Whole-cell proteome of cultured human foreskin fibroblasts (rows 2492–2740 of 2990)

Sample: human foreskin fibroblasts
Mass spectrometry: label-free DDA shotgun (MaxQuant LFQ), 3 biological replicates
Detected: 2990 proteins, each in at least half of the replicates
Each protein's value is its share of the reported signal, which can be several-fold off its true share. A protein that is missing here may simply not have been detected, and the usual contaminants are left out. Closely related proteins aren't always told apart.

| Rank | Gene | Accession | Share (ppm) | Found in |
| --- | --- | --- | --- | --- |
| 2492 | ARFGEF1 | Q9Y6D6 | 10 | 3/3 |
| 2493 | ATP9A | O75110 | 10 | 3/3 |
| 2494 | NTMT1 | Q9BV86 | 10 | 3/3 |
| 2495 | VPS53 | Q5VIR6 | 10 | 3/3 |
| 2496 | EMC6 | Q9BV81 | 10 | 3/3 |
| 2497 | ADIRF | Q15847 | 10 | 3/3 |
| 2498 | GADD45GIP1 | Q8TAE8 | 9.9 | 3/3 |
| 2499 | CASK | O14936 | 9.9 | 3/3 |
| 2500 | HYPK | Q9NX55 | 9.9 | 3/3 |
| 2501 | SMYD5 | Q6GMV2 | 9.9 | 3/3 |
| 2502 | MORF4L1 | Q9UBU8 | 9.9 | 3/3 |
| 2503 | SRR | Q9GZT4 | 9.9 | 3/3 |
| 2504 | TUBGCP2 | Q9BSJ2 | 9.9 | 3/3 |
| 2505 | EARS2 | Q5JPH6 | 9.9 | 3/3 |
| 2506 | MYO1E | Q12965 | 9.9 | 3/3 |
| 2507 | CCDC93 | Q567U6 | 9.9 | 3/3 |
| 2508 | CPQ | Q9Y646 | 9.9 | 3/3 |
| 2509 | DIAPH2 | O60879 | 9.8 | 3/3 |
| 2510 | GOSR1 | O95249 | 9.8 | 3/3 |
| 2511 | IER3IP1 | Q9Y5U9 | 9.8 | 3/3 |
| 2512 | ABHD12 | Q8N2K0 | 9.8 | 3/3 |
| 2513 | ALDH16A1 | Q8IZ83 | 9.8 | 2/3 |
| 2514 | CDC42BPB | Q9Y5S2 | 9.8 | 3/3 |
| 2515 | PSMG1 | O95456 | 9.8 | 3/3 |
| 2516 | PELO | Q9BRX2 | 9.7 | 3/3 |
| 2517 | POLR2C | P19387 | 9.7 | 3/3 |
| 2518 | JPT2 | Q9H910 | 9.7 | 2/3 |
| 2519 | KIAA2013 | Q8IYS2 | 9.7 | 3/3 |
| 2520 | IFIT5 | Q13325 | 9.7 | 3/3 |
| 2521 | TBL1XR1/TBL1Y/TBL1X | Q9BZK7 | 9.7 | 3/3 |
| 2522 | NELFB | Q8WX92 | 9.6 | 3/3 |
| 2523 | EDC3 | Q96F86 | 9.6 | 2/3 |
| 2524 | PTRHD1 | Q6GMV3 | 9.6 | 3/3 |
| 2525 | TRIM47 | Q96LD4 | 9.6 | 3/3 |
| 2526 | ITGA4 | P13612 | 9.6 | 2/3 |
| 2527 | NAA25 | Q14CX7 | 9.6 | 3/3 |
| 2528 | LACTB | P83111 | 9.6 | 3/3 |
| 2529 | PPP4C | P60510 | 9.6 | 3/3 |
| 2530 | RPS6KA3 | P51812 | 9.6 | 3/3 |
| 2531 | TBRG4 | Q969Z0 | 9.6 | 3/3 |
| 2532 | DOHH | Q9BU89 | 9.6 | 3/3 |
| 2533 | SMPD4 | Q9NXE4 | 9.6 | 3/3 |
| 2534 | SLC44A2 | Q8IWA5 | 9.5 | 2/3 |
| 2535 | WDR26 | Q9H7D7 | 9.5 | 3/3 |
| 2536 | FUT8 | Q9BYC5 | 9.5 | 3/3 |
| 2537 | EHD4 | Q9H223 | 9.5 | 3/3 |
| 2538 | COX20 | Q5RI15 | 9.5 | 3/3 |
| 2539 | TMA16 | Q96EY4 | 9.4 | 2/3 |
| 2540 | NEDD4 | P46934 | 9.4 | 2/3 |
| 2541 | NEXN | Q0ZGT2 | 9.4 | 3/3 |
| 2542 | SLC25A22 | Q9H936 | 9.4 | 3/3 |
| 2543 | ITGB3 | P05106 | 9.4 | 3/3 |
| 2544 | STK26 | Q9P289 | 9.4 | 3/3 |
| 2545 | SPR | P35270 | 9.4 | 3/3 |
| 2546 | PDHX | O00330 | 9.4 | 2/3 |
| 2547 | COMMD2 | Q86X83 | 9.4 | 3/3 |
| 2548 | MRPS33 | Q9Y291 | 9.4 | 3/3 |
| 2549 | NUP188 | Q5SRE5 | 9.3 | 3/3 |
| 2550 | TOMM6 | Q96B49 | 9.3 | 3/3 |
| 2551 | RAD21 | O60216 | 9.3 | 2/3 |
| 2552 | FTO | Q9C0B1 | 9.3 | 3/3 |
| 2553 | TRIP12 | Q14669 | 9.3 | 3/3 |
| 2554 | HTRA2 | O43464 | 9.3 | 3/3 |
| 2555 | SMARCA5 | O60264 | 9.2 | 3/3 |
| 2556 | RAB5A | P20339 | 9.2 | 3/3 |
| 2557 | PLPBP | O94903 | 9.2 | 3/3 |
| 2558 | BRD4 | O60885 | 9.2 | 3/3 |
| 2559 | PCID2 | Q5JVF3 | 9.2 | 3/3 |
| 2560 | MRPS9 | P82933 | 9.2 | 3/3 |
| 2561 | MCCC1 | Q96RQ3 | 9.1 | 3/3 |
| 2562 | VPS41 | P49754 | 9.1 | 3/3 |
| 2563 | CERCAM | Q5T4B2 | 9.1 | 3/3 |
| 2564 | VPS26C | O14972 | 9.1 | 3/3 |
| 2565 | MAP7D1 | Q3KQU3 | 9.1 | 2/3 |
| 2566 | COL3A1 | P02461 | 9.1 | 3/3 |
| 2567 | PEX14 | O75381 | 9.1 | 3/3 |
| 2568 | GNAI1 | P63096 | 9.1 | 3/3 |
| 2569 | GOSR2 | O14653 | 9.1 | 3/3 |
| 2570 | PPP4R1 | Q8TF05 | 9.1 | 3/3 |
| 2571 | USP4 | Q13107 | 9 | 3/3 |
| 2572 | FSTL1 | Q12841 | 9 | 3/3 |
| 2573 | MRPL54 | Q6P161 | 8.9 | 3/3 |
| 2574 | BPHL | Q86WA6 | 8.9 | 3/3 |
| 2575 | ABR | Q12979 | 8.9 | 3/3 |
| 2576 | MIEN1 | Q9BRT3 | 8.9 | 3/3 |
| 2577 | TRNT1 | Q96Q11 | 8.9 | 3/3 |
| 2578 | PPM1G | O15355 | 8.9 | 3/3 |
| 2579 | SCAF4 | O95104 | 8.9 | 3/3 |
| 2580 | FKBP15 | Q5T1M5 | 8.9 | 3/3 |
| 2581 | CISD2 | Q8N5K1 | 8.9 | 3/3 |
| 2582 | RC3H2/RC3H1 | Q9HBD1 | 8.9 | 3/3 |
| 2583 | GOLIM4 | O00461 | 8.9 | 3/3 |
| 2584 | RBM26 | Q5T8P6 | 8.9 | 2/3 |
| 2585 | ZFYVE21 | Q9BQ24 | 8.9 | 3/3 |
| 2586 | PIGK | Q92643 | 8.8 | 3/3 |
| 2587 | CHERP | Q8IWX8 | 8.8 | 3/3 |
| 2588 | DCUN1D1 | C9JVE2 | 8.8 | 3/3 |
| 2589 | NDUFAF2 | Q8N183 | 8.7 | 3/3 |
| 2590 | DNAAF5 | Q86Y56 | 8.7 | 3/3 |
| 2591 | PQBP1 | O60828 | 8.7 | 3/3 |
| 2592 | VPS51 | Q9UID3 | 8.7 | 3/3 |
| 2593 | CHMP2A | O43633 | 8.7 | 3/3 |
| 2594 | RTL8C/RTL8B | A6ZKI3 | 8.6 | 3/3 |
| 2595 | ATL1 | Q8WXF7 | 8.6 | 3/3 |
| 2596 | MICU2 | Q8IYU8 | 8.6 | 3/3 |
| 2597 | EIF2B3 | Q9NR50 | 8.6 | 2/3 |
| 2598 | URM1 | Q9BTM9 | 8.6 | 3/3 |
| 2599 | MRPL41 | Q8IXM3 | 8.5 | 3/3 |
| 2600 | FXR2 | P51116 | 8.5 | 3/3 |
| 2601 | CIRBP | K7ELT6 | 8.5 | 3/3 |
| 2602 | RPA1 | P27694 | 8.5 | 3/3 |
| 2603 | CDS2 | O95674 | 8.5 | 3/3 |
| 2604 | DHRS1 | Q96LJ7 | 8.5 | 3/3 |
| 2605 | CDKN2A | P42771 | 8.5 | 3/3 |
| 2606 | MPI | P34949 | 8.5 | 2/3 |
| 2607 | DHX29 | Q7Z478 | 8.4 | 3/3 |
| 2608 | GATD1 | Q8NB37 | 8.4 | 3/3 |
| 2609 | PIP4K2A | P48426 | 8.4 | 2/3 |
| 2610 | NUDCD3 | Q8IVD9 | 8.4 | 3/3 |
| 2611 | PTPN12 | Q05209 | 8.4 | 3/3 |
| 2612 | TLK2 | Q86UE8 | 8.4 | 3/3 |
| 2613 | ECHDC1 | Q9NTX5 | 8.3 | 3/3 |
| 2614 | MRPS2 | Q9Y399 | 8.3 | 3/3 |
| 2615 | SAMD4B | Q5PRF9 | 8.3 | 3/3 |
| 2616 | VPS33A | Q96AX1 | 8.3 | 3/3 |
| 2617 | ACOX1 | Q15067 | 8.3 | 3/3 |
| 2618 | SUN1 | O94901 | 8.3 | 2/3 |
| 2619 | EXOC8 | Q8IYI6 | 8.3 | 3/3 |
| 2620 | BCS1L | Q9Y276 | 8.3 | 3/3 |
| 2621 | DRG1 | Q9Y295 | 8.3 | 3/3 |
| 2622 | RNF13 | O43567 | 8.2 | 3/3 |
| 2623 | ICMT | O60725 | 8.2 | 3/3 |
| 2624 | DDX27 | Q96GQ7 | 8.2 | 3/3 |
| 2625 | ASPSCR1 | Q9BZE9 | 8.1 | 3/3 |
| 2626 | HEATR1 | Q9H583 | 8.1 | 3/3 |
| 2627 | LRCH3 | Q96II8 | 8.1 | 3/3 |
| 2628 | PPIC | P45877 | 8.1 | 3/3 |
| 2629 | MEST | Q5EB52 | 8 | 3/3 |
| 2630 | MRPL2 | Q5T653 | 8 | 3/3 |
| 2631 | RHOJ | Q9H4E5 | 7.9 | 3/3 |
| 2632 | NHLRC3 | Q5JS37 | 7.9 | 2/3 |
| 2633 | IPO11 | Q9UI26 | 7.9 | 3/3 |
| 2634 | DNAJC7 | Q99615 | 7.9 | 2/3 |
| 2635 | NUP88 | Q99567 | 7.9 | 3/3 |
| 2636 | CLPP | Q16740 | 7.9 | 3/3 |
| 2637 | EIF2B5 | Q13144 | 7.9 | 3/3 |
| 2638 | AEBP1 | Q8IUX7 | 7.8 | 3/3 |
| 2639 | EIF4E2 | O60573 | 7.8 | 3/3 |
| 2640 | VWA5A | O00534 | 7.8 | 3/3 |
| 2641 | MTDH | Q86UE4 | 7.8 | 3/3 |
| 2642 | EBNA1BP2 | Q99848 | 7.8 | 3/3 |
| 2643 | CHAMP1 | Q96JM3 | 7.8 | 3/3 |
| 2644 | SMARCA4 | P51532 | 7.7 | 3/3 |
| 2645 | ABCF2 | Q9UG63 | 7.7 | 3/3 |
| 2646 | HAGH | Q16775 | 7.7 | 2/3 |
| 2647 | NUP50 | Q9UKX7 | 7.7 | 2/3 |
| 2648 | AP1S1/AP1S2 | P61966 | 7.7 | 3/3 |
| 2649 | TSPAN4 | O14817 | 7.7 | 3/3 |
| 2650 | MCM5 | P33992 | 7.7 | 2/3 |
| 2651 | NUDT16 | Q96DE0 | 7.6 | 3/3 |
| 2652 | CMAS | Q8NFW8 | 7.6 | 3/3 |
| 2653 | MRPL48 | Q96GC5 | 7.6 | 3/3 |
| 2654 | PLIN2 | Q99541 | 7.6 | 2/3 |
| 2655 | LSM5 | Q9Y4Y9 | 7.6 | 3/3 |
| 2656 | NAPG | Q99747 | 7.6 | 3/3 |
| 2657 | TFCP2 | Q12800 | 7.6 | 3/3 |
| 2658 | SMDT1 | Q9H4I9 | 7.5 | 3/3 |
| 2659 | NUBP1 | P53384 | 7.5 | 3/3 |
| 2660 | SPG21 | Q9NZD8 | 7.5 | 3/3 |
| 2661 | PDLIM2 | Q96JY6 | 7.5 | 2/3 |
| 2662 | RGS10 | O43665 | 7.5 | 3/3 |
| 2663 | DBT | P11182 | 7.5 | 3/3 |
| 2664 | PRP4K | Q13523 | 7.4 | 3/3 |
| 2665 | DDX24 | Q9GZR7 | 7.4 | 2/3 |
| 2666 | EXOC6B | Q9Y2D4 | 7.4 | 3/3 |
| 2667 | NARS2 | Q96I59 | 7.4 | 3/3 |
| 2668 | MASP1 | P48740 | 7.4 | 2/3 |
| 2669 | PUDP | Q08623 | 7.4 | 3/3 |
| 2670 | CPSF1 | Q10570 | 7.4 | 3/3 |
| 2671 | MTREX | P42285 | 7.3 | 3/3 |
| 2672 | BAG5 | Q9UL15 | 7.3 | 3/3 |
| 2673 | SCAMP1 | O15126 | 7.3 | 2/3 |
| 2674 | CLTCL1 | P53675 | 7.3 | 3/3 |
| 2675 | LUC7L | Q9NQ29 | 7.3 | 2/3 |
| 2676 | L3HYPDH | Q96EM0 | 7.2 | 3/3 |
| 2677 | MAN1B1 | Q9UKM7 | 7.2 | 3/3 |
| 2678 | FLAD1 | Q8NFF5 | 7.2 | 3/3 |
| 2679 | SMIM20 | Q8N5G0 | 7.2 | 3/3 |
| 2680 | WNT5B | Q9H1J7 | 7.2 | 3/3 |
| 2681 | C12orf57 | Q99622 | 7.2 | 3/3 |
| 2682 | STK38 | Q15208 | 7.2 | 3/3 |
| 2683 | TSR1 | Q2NL82 | 7.2 | 2/3 |
| 2684 | BLOC1S2 | Q6QNY1 | 7.1 | 3/3 |
| 2685 | MRPS6 | P82932 | 7.1 | 3/3 |
| 2686 | SNX8 | Q9Y5X2 | 7.1 | 3/3 |
| 2687 | CLASP1 | Q7Z460 | 7.1 | 3/3 |
| 2688 | CAMK1/CAMK1D | Q14012 | 7.1 | 3/3 |
| 2689 | TRAPPC5 | Q8IUR0 | 7 | 2/3 |
| 2690 | VPS45 | Q9NRW7 | 7 | 3/3 |
| 2691 | MRPL47 | Q9HD33 | 7 | 2/3 |
| 2692 | IGBP1 | P78318 | 7 | 3/3 |
| 2693 | EMC4 | Q5J8M3 | 7 | 3/3 |
| 2694 | VPS25 | Q9BRG1 | 7 | 2/3 |
| 2695 | ZC3H6 | P61129 | 7 | 3/3 |
| 2696 | ARFGAP2 | Q8N6H7 | 7 | 3/3 |
| 2697 | GET4 | Q7L5D6 | 6.9 | 3/3 |
| 2698 | CLCN3 | P51790 | 6.9 | 3/3 |
| 2699 | GGCX | P38435 | 6.9 | 3/3 |
| 2700 | NAXD | Q8IW45 | 6.9 | 2/3 |
| 2701 | TMX2 | Q9Y320 | 6.9 | 3/3 |
| 2702 | BZW2 | Q9Y6E2 | 6.9 | 2/3 |
| 2703 | RELCH | Q9P260 | 6.9 | 3/3 |
| 2704 | KPNA2 | P52292 | 6.9 | 3/3 |
| 2705 | TTC39C | Q8N584 | 6.8 | 3/3 |
| 2706 | CASP1 | P29466 | 6.8 | 3/3 |
| 2707 | MRPL43 | Q8N983 | 6.8 | 2/3 |
| 2708 | DAGLB | Q8NCG7 | 6.8 | 3/3 |
| 2709 | POLR2G | P62487 | 6.8 | 3/3 |
| 2710 | DENND10/DENND10P1 | Q8TCE6 | 6.8 | 3/3 |
| 2711 | AGPAT1 | Q99943 | 6.8 | 2/3 |
| 2712 | APPL2 | Q8NEU8 | 6.7 | 3/3 |
| 2713 | PARP14 | Q460N5 | 6.7 | 3/3 |
| 2714 | CDK11B/CDK11A | P21127 | 6.7 | 2/3 |
| 2715 | KDM1A | O60341 | 6.7 | 3/3 |
| 2716 | GON7 | Q9BXV9 | 6.7 | 3/3 |
| 2717 | SDF2L1 | Q9HCN8 | 6.7 | 3/3 |
| 2718 | ATPAF1 | Q5TC12 | 6.7 | 2/3 |
| 2719 | DDX18 | Q9NVP1 | 6.6 | 3/3 |
| 2720 | MROH1 | Q8NDA8 | 6.6 | 3/3 |
| 2721 | MTX1 | Q13505 | 6.6 | 3/3 |
| 2722 | AMDHD2 | Q9Y303 | 6.6 | 2/3 |
| 2723 | FECH | P22830 | 6.6 | 3/3 |
| 2724 | TBL3 | Q12788 | 6.6 | 2/3 |
| 2725 | CUL5 | Q93034 | 6.6 | 3/3 |
| 2726 | MFN2 | O95140 | 6.6 | 2/3 |
| 2727 | DNAJA3 | Q96EY1 | 6.5 | 3/3 |
| 2728 | MINPP1 | Q9UNW1 | 6.5 | 3/3 |
| 2729 | RAVER1 | Q8IY67 | 6.5 | 2/3 |
| 2730 | ZNF512 | Q96ME7 | 6.5 | 3/3 |
| 2731 | DDX3Y | O15523 | 6.5 | 3/3 |
| 2732 | HSPA13 | P48723 | 6.5 | 3/3 |
| 2733 | PPP2R5C | Q13362 | 6.5 | 3/3 |
| 2734 | THUMPD3 | Q9BV44 | 6.5 | 3/3 |
| 2735 | TMLHE | Q9NVH6 | 6.5 | 3/3 |
| 2736 | RPP30 | P78346 | 6.5 | 3/3 |
| 2737 | COA6 | Q5JTJ3 | 6.4 | 3/3 |
| 2738 | PGPEP1 | Q9NXJ5 | 6.4 | 3/3 |
| 2739 | COG7 | P83436 | 6.4 | 3/3 |
| 2740 | TBK1 | Q9UHD2 | 6.4 | 3/3 |